ACP2, Acyl carrier protein 2, chloroplastic in Arabidopsis thaliana

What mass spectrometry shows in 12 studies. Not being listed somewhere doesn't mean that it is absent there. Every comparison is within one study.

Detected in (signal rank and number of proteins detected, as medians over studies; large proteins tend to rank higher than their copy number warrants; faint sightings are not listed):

• seed | #1500 of 7800 (1 study)
• shoot | #1300 of 3800 (2 studies, 660 to 2000)
• seedling (Arabidopsis thaliana with Actinacidiphila cocklensis) | #1200 of 2400 (1 study)
• mature pollen | #1600 of 3700 (1 study)
• seedling (Arabidopsis thaliana with Actinacidiphila bryophytorum) | #1400 of 2400 (1 study)
• root | #2500 of 7600 (3 studies, 450 to 4700)
• cultured cells | #1800 of 3500 (1 study)
• whole plant | #5300 of 8500 (2 studies, 4000 to 6600)

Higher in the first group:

• seedlings of Arabidopsis thaliana Col-0; gun1-101 clpc1 double mutant (20 days) vs wild type (11 days): 1.7x (n=3)
• Arabidopsis thaliana Col-0 plants; carbon starvation vs control with carbon: 1.9x (n=4)

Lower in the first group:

• leaves of mature rosette of Arabidopsis thaliana; ciaf1-1 mutant vs wild type Col-0: 1.4x (n=2)
• Arabidopsis thaliana plants; carbon starvation vs control with carbon, in atg5 knockout: 3.2x (n=4)